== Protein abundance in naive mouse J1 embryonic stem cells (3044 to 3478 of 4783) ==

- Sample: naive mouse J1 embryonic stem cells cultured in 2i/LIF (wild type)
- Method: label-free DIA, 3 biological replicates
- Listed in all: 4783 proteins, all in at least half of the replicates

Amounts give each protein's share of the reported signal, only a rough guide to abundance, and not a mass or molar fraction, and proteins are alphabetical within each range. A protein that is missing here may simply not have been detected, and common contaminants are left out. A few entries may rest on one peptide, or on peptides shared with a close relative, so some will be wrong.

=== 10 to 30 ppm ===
- Aaas
- Aasdhppt
- Abraxas2
- Acad8
- Acadl
- Acbd3
- Acss1
- Actr10
- Actr5
- Adnp2
- Aebp2
- Ajuba
- Akr1b8
- Aldh1l1
- Ampd2
- Anapc1
- Ankle2
- Ankmy2
- Ap3s1
- Apeh
- Arfip1
- Arhgap12
- Arhgef1
- Arhgef18
- Arhgef7
- Arl14ep
- Arl15
- Arl6ip5
- Arpp19
- Asrgl1
- Atad2
- Atrx
- Babam2
- Bag5
- Banp
- Bcl10
- Bet1l
- Bod1l
- Brca1
- Bub1b
- Bud31
- Ca13
- Carmil1
- Casp7
- Cbfb
- Cbll1
- Ccdc12
- Ccnb1
- Cd2bp2
- Cdc23
- Cdk5
- Cdk5rap3
- Cdt1
- Cenph
- Cep85
- Chchd3
- Chd1
- Chd1l
- Chmp1a
- Chmp2b
- Chrac1
- Chtf18
- Cip2a
- Cisd3
- Ckmt1
- Clp1
- Clpb
- Cmc2
- Cmtr1
- Cnot11
- Cog3
- Cog5
- Cog6
- Commd1
- Commd3
- Commd4
- Commd8
- Cops3
- Cox17
- Cox6a1
- Cox7a2l
- Cpne1
- Crabp1
- Crebbp
- Cript
- Crlf3
- Crocc
- Csnk1d
- Ctc1
- Ctsa
- Cwc27
- Cwf19l2
- Dbr1
- Dclk2
- Dcp2
- Dctn3
- Dcun1d1
- Dcun1d5
- Ddx54
- Dennd10
- Dhrs4
- Dhx29
- Dhx30
- Dhx35
- Dhx38
- Diaph3
- Dlg3
- Dna2
- Dnajc3
- Dohh
- Dpcd
- Dpm1
- Dus2
- Echdc2
- Eefsec
- Efhd2
- Eif2s3y
- Ell
- Elmod2
- Elovl5
- Emc4
- Enpp3
- Ergic1
- Eri3
- Exoc6b
- Exosc7
- Fam114a2
- FAM120A
- Fam76b
- Fam98a
- Fam98c
- Fbxo28
- Fdxr
- Fhip2a
- Fis1
- Fntb
- Foxp4
- Gale
- Galk2
- Gatad2b
- Gbf1
- Gemin6
- Gga3
- Gins3
- Git1
- Gltp
- Gmppa
- Gng2
- Gnl2
- Gns
- Gpd1l
- Grk2
- Gstz1
- Gtf3c3
- Gtse1
- H2bc1
- Haus5
- Haus8
- Hbs1l
- Hdhd5
- Heatr5b
- Hmces
- Hook1
- Hook3
- Hp1bp3
- Hpcal1
- Hus1
- Hypk
- Iah1
- Ints12
- IntS13
- Ints7
- Iscu
- Itga5
- Jmjd6
- Kdm3a
- Kit
- Klf4
- Kntc1
- Lancl2
- Lrch1
- Lrch2
- Lrch4
- Lrrc34
- Lrrfip1
- Lxn
- Man2b1
- Map2k7
- Map3k4
- Mapk14
- Mccc1
- Mcfd2
- Mcrip1
- Me1
- Med17
- Med25
- Med8
- Med9
- Melk
- Mettl16
- Mettl3
- Mgmt
- Mia3
- Mical1
- Micos13
- Mien1
- Mindy1
- Mipep
- Mlf2
- Mllt10
- Morc1
- Mri1
- Mrpl30
- Mrpl37
- Mrpl4
- Mrpl41
- Mrpl48
- Mrpl58
- Mrps16
- Mrps25
- Mrps27
- Mrps9
- Msantd2
- Msmo1
- Mtco2
- Myo10
- Myo1c
- Myo1e
- Naa16
- Naa30
- Nadk2
- Nbas
- Ncbp2
- Ncbp3
- Ndufb1
- Necap2
- Nfrkb
- Nfya
- Nme7
- Nol12
- Npl
- Nploc4
- Nqo2
- Nsmce4a
- Nsun5
- Ntmt1
- Nubp1
- Nudcd3
- Nxt1
- Osbpl9
- P3h1
- Paip1
- Papss1
- Pcbp4
- Pcca
- Pccb
- Pcyt1a
- Pef1
- Pgam5
- Phf11
- Phf3
- Pi4k2a
- Pias1
- Pinx1
- Pisd
- Pkp2
- Pkp4
- Plcg2
- Plxnb2
- Pmpca
- Pmpcb
- Pnisr
- Pnn
- Pnpo
- Podxl
- Poglut2
- Polr1a
- Polr1b
- Polr2d
- Polr3b
- Pou3f1
- Ppm1a
- Ppp1r1a
- Ppt1
- Prkrip1
- Proser1
- Prps2
- Psma8
- Psmf1
- Ptpn2
- Ptrhd1
- Pum2
- Purb
- Q80X32 – UPF0461 protein C5orf24 homolog
- QNG1
- Rab11fip1
- Rab21
- Rab3gap2
- Rab4b
- Rabgef1
- Rap2b
- Rbm27
- Rbm38
- Rbp1
- Rcor1
- Ric8a
- Rigi
- Riok2
- Rnf113a2
- Rnf181
- Rnf31
- Rnf7
- Rngtt
- Rp2
- Rpusd2
- Rpusd4
- Rsf1
- Rsrc2
- Rtn3
- Rwdd1
- S100pbp
- Sacm1l
- Sap130
- Sco1
- Scyl2
- Sdf2
- Sec62
- Selenoh
- Serf1/Serf2
- Serpinb6c
- Setd1a
- Setdb1
- Sgf29
- Sh3bp1
- Shoc2
- Ska1
- Skic2
- Skic3
- Slc12a7
- Slc16a3
- Slc25a11
- Smad2
- Smarcd2
- Smc5
- Smg9
- Smtnl2
- Snapin
- Snta1
- Spg7
- Srfbp1
- Srgap2
- Sri
- Ss18
- Ssna1
- Ssr4
- Stat1
- Stat3
- Steep1
- Strn3
- Stt3a
- Stxbp3
- Suds3
- Surf1
- Susd2
- Sympk
- Tada3
- Tango6
- Taok3
- Tax1bp3
- Tbc1d10b
- Tead4
- Terf2ip
- Tet2
- Tfap2c
- Tfcp2
- Tfcp2l1
- Tipin
- Tk1
- Tle5
- Tmem14c
- Tmem209
- Tmem33
- Tmx3
- Tns1
- Tor1aip2
- Tpp1
- Trappc5
- Triml2
- Trmt10a
- Trmt11
- Tsn
- Tsnax
- Tsr1
- Tst
- Ttc13
- Ttf2
- Tulp3
- Ube2g1
- Ubl5
- Ublcp1
- Ubxn2b
- Ufl1
- Unc119b
- Uqcc6
- Uri1
- Urod
- Usb1
- Usp4
- Utp23
- Vcpip1
- Vps4a
- Vwa5a
- Washc3
- Wbp11
- Wdr26
- Wdr70
- Wipi2
- Wwp2
- Xab2
- Xpnpep3
- Xpo4
- Zbtb8os
- Zc2hc1a
- Zfand1
- Zfp444
- Zfx
- Zic2
- Zmpste24
- Zmynd8
- Znf281
- Znf598
- Znf830
- Zng1
- Znhit3
- Zscan10